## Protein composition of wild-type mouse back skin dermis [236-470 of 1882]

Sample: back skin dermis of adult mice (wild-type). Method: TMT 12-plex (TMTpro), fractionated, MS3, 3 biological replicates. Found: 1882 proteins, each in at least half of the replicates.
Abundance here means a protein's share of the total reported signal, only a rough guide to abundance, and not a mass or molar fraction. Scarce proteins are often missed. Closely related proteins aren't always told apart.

rank,gene,accession,share (%)
236,Ephx1,Q9D379,0.06
237,Rpl10a,P53026,0.06
238,Slc3a2,P10852,0.06
239,Itgb4,A2A863,0.059
240,Fh,P97807,0.059
241,Ahcy,P50247,0.059
242,Rps18,P62270,0.058
243,Mfap4,Q9D1H9,0.058
244,Capn2,O08529,0.058
245,Rab11b/Rab11a,P46638,0.057
246,Pebp1,P70296,0.057
247,Lamb3,Q61087,0.056
248,Rpl5,P47962,0.056
249,Rpl10/Rpl10l,Q6ZWV3,0.056
250,Vdac1,Q60932,0.055
251,Dpysl3,Q62188,0.055
252,Psma6,Q9QUM9,0.055
253,Canx,P35564,0.054
254,Arpc2,Q9CVB6,0.054
255,Cpne3,Q8BT60,0.054
256,Aldh3b2/Aldh3b3,E9Q3E1,0.054
257,Fn1,P11276,0.054
258,Slc25a12,Q8BH59,0.054
259,Npc2,Q9Z0J0,0.053
260,Idh1,O88844,0.053
261,Anxa11,P97384,0.052
262,Krt15,Q61414,0.052
263,Pgm5,Q8BZF8,0.052
264,Cct7,P80313,0.051
265,Ndufv1,Q91YT0,0.051
266,Hnrnpk,P61979,0.051
267,Rpl3,P27659,0.051
268,Copa,Q8CIE6,0.051
269,Scp2,P32020,0.051
270,Ap2b1,Q9DBG3,0.051
271,Ywhah,P68510,0.05
272,Lcp1,Q61233,0.05
273,Glo1,Q9CPU0,0.05
274,Prdx4,O08807,0.05
275,Gnas,Q6R0H7,0.05
276,Pepd,Q11136,0.049
277,Jup,Q02257,0.049
278,Gnai2,P08752,0.049
279,Pgd,Q9DCD0,0.049
280,Atp5po,Q9DB20,0.049
281,Rps2,P25444,0.049
282,Cand1,Q6ZQ38,0.048
283,Pgk1,P09411,0.048
284,Krt83,E9Q1Y9,0.048
285,Acly,Q91V92,0.048
286,Zmpste24,Q80W54,0.048
287,Rpl4,Q9D8E6,0.047
288,Sec61a1/Sec61a2,P61620,0.047
289,Vat1,Q62465,0.047
290,Entpd2,O55026,0.047
291,Ndufa9,Q9DC69,0.047
292,Rps10,P63325,0.046
293,Rpl7a,P12970,0.046
294,Pgm1,Q9D0F9,0.046
295,Apmap,Q9D7N9,0.046
296,Eif4a1/Eif4a2,P60843,0.046
297,Sec11a,Q9R0P6,0.045
298,Selenbp1/Selenbp2,P17563,0.045
299,Lama4,P97927,0.045
300,Esyt1,Q3U7R1,0.045
301,Psma7,Q9Z2U0,0.045
302,Dstn,Q9R0P5,0.044
303,Ca3,P16015,0.044
304,Eif5a/Eif5a2,P63242,0.044
305,Acadvl,P50544,0.044
306,Nono,Q99K48,0.044
307,Vps29,Q9QZ88,0.044
308,Sfpq,Q8VIJ6,0.044
309,Sf3b3,Q921M3,0.043
310,Rps23,P62267,0.043
311,Rhoa,Q9QUI0,0.043
312,Acat1,Q8QZT1,0.043
313,Rpn2,Q9DBG6,0.043
314,Sfxn3,Q91V61,0.043
315,Rpl18a,P62717,0.043
316,Npm1,Q61937,0.043
317,Vdac3,Q60931,0.042
318,Gstm1,P10649,0.042
319,Fgb,Q8K0E8,0.042
320,Sdhb,Q9CQA3,0.041
321,Atp1b3,P97370,0.041
322,Etfb,Q9DCW4,0.041
323,Ctsh,P49935,0.041
324,Dhx9,O70133,0.041
325,Atp1b1,P14094,0.041
326,Ilk,O55222,0.041
327,Thop1,Q8C1A5,0.04
328,Ttr,P07309,0.04
329,Uqcrc1,Q9CZ13,0.04
330,Acad9,Q8JZN5,0.039
331,Itgav,P43406,0.039
332,Ctsk,P55097,0.039
333,Rpl27,P61358,0.039
334,Adh7,Q64437,0.039
335,Ide,Q9JHR7,0.039
336,Fgg,Q8VCM7,0.039
337,Atp6v1a,P50516,0.039
338,Ncl,P09405,0.039
339,Cd34,Q64314,0.038
340,Rpl8,P62918,0.038
341,Tmed10,Q9D1D4,0.038
342,Ldhb,P16125,0.038
343,Col5a2,Q3U962,0.038
344,Vcp,Q01853,0.038
345,Cavin1,O54724,0.038
346,Ran/Rasl2-9,P62827,0.038
347,Adh1,P00329,0.038
348,Hsp90aa1,P07901,0.037
349,Pdha1,P35486,0.037
350,S100a6,P14069,0.037
351,Cd63,P41731,0.037
352,Etfdh,Q921G7,0.037
353,Lta4h,P24527,0.037
354,Actr3,Q99JY9,0.037
355,Rps13,P62301,0.037
356,Eif2s3x/Eif2s3y,Q9Z0N1,0.037
357,Hnrnpu,Q8VEK3,0.036
358,Rpl15,Q9CZM2,0.036
359,Actr2,P61161,0.036
360,Grhpr,Q91Z53,0.036
361,Ptgfrn,Q9WV91,0.036
362,Rpl34,Q9D1R9,0.036
363,Tmed7,D3YZZ5,0.036
364,Hp1bp3,Q3TEA8,0.036
365,Pcbp1,P60335,0.036
366,Prdx2,Q61171,0.035
367,Ndufa8,Q9DCJ5,0.035
368,Lap3,Q9CPY7,0.035
369,Tppp3,Q9CRB6,0.035
370,Adipoq,Q60994,0.035
371,Psma1,Q9R1P4,0.035
372,Abi3bp,A0A338P6S8,0.035
373,Clec10a,P49300,0.034
374,Gbp2,Q9Z0E6,0.034
375,Ehd4,Q9EQP2,0.034
376,Rpl27a,P14115,0.034
377,Sf3b1,Q99NB9,0.034
378,C3,P01027,0.033
379,Hspa1a/Hspa1b,Q61696,0.033
380,Krt79,Q8VED5,0.033
381,Rpl18,P35980,0.033
382,Ndufa4,Q62425,0.033
383,Akr1b1,P45376,0.033
384,Hnrnpa0,Q9CX86,0.033
385,Dnm2,P39054,0.033
386,Ddost,O54734,0.033
387,Ctsz,Q9WUU7,0.033
388,Hadh,Q61425,0.033
389,Oxct1,Q9D0K2,0.033
390,Rpl13a,P19253,0.033
391,Nme2,Q01768,0.033
392,Glul,P15105,0.033
393,Itgb2,P11835,0.033
394,Actn1,Q7TPR4,0.032
395,Sprr1a,Q62266,0.032
396,Glg1,Q61543,0.032
397,Lamp2,P17047,0.032
398,Efemp1,Q8BPB5,0.032
399,Slc25a24,Q8BMD8,0.032
400,Rps15a,P62245,0.032
401,Prxl2a,Q9CYH2,0.032
402,Psmb3,Q9R1P1,0.032
403,Hnrnpa2b1,O88569,0.032
404,Ighm,P01872,0.031
405,Nnt,Q61941,0.031
406,Rpl23a,P62751,0.031
407,Cox6b1,P56391,0.031
408,Maob,Q8BW75,0.031
409,Mfsd10,Q9D2V8,0.031
410,Lman2,Q9DBH5,0.031
411,Psma3,O70435,0.031
412,Gpx1,P11352,0.031
413,Mfge8,P21956,0.031
414,Serpinb5,P70124,0.031
415,Flnc,Q8VHX6,0.031
416,Aldh4a1,Q8CHT0,0.031
417,C4b,P01029,0.031
418,Rab5c/Rab5a/Rab5b,P35278,0.031
419,Myo1c,Q9WTI7,0.031
420,Lims1,Q99JW4,0.03
421,Cavin2,Q63918,0.03
422,Got1,P05201,0.03
423,Rdh11,Q9QYF1,0.03
424,Acadm,P45952,0.03
425,Ivd,Q9JHI5,0.03
426,Cat,P24270,0.03
427,Vps35,Q9EQH3,0.029
428,Hspa9,P38647,0.029
429,Phb2,O35129,0.029
430,Eef1g,Q9D8N0,0.029
431,Hprt1,P00493,0.029
432,Hnrnpc,Q9Z204,0.029
433,Alcam,Q61490,0.029
434,Manf,Q9CXI5,0.029
435,Itgam,P05555,0.028
436,Tubb5,P99024,0.028
437,Rnase2b,O35292,0.028
438,Hexb,P20060,0.028
439,Idh2,P54071,0.028
440,Cct8,P42932,0.028
441,Slc25a1,Q8JZU2,0.028
442,Plin4,O88492,0.028
443,Rnh1,Q91VI7,0.028
444,Hsd17b12,O70503,0.027
445,Dsg1a/Dsg1b,Q61495,0.027
446,Dlat,Q8BMF4,0.027
447,Hsd17b11,Q9EQ06,0.027
448,Naca,P70670,0.027
449,Anp32a,O35381,0.027
450,Ddah2,Q99LD8,0.027
451,Hnrnph1,O35737,0.027
452,Ranbp1,P34022,0.027
453,Cav1/Cav3,P49817,0.027
454,Echs1,Q8BH95,0.027
455,Mbp,P04370,0.026
456,Ddx39b/Ddx39a,Q9Z1N5,0.026
457,Acsl5,Q8JZR0,0.026
458,Igkc,P01837,0.026
459,Cap1,P40124,0.026
460,H2-Ab1,P01921,0.026
461,Pdia6,Q922R8,0.026
462,Bcam,Q9R069,0.026
463,Rab14,Q91V41,0.026
464,Ces1d,Q8VCT4,0.026
465,Dpp4,P28843,0.026
466,Psmb5,O55234,0.026
467,Npl,Q9DCJ9,0.026
468,Cd47,Q61735,0.026
469,Itga1,Q3V3R4,0.026
470,Prdx6,O08709,0.025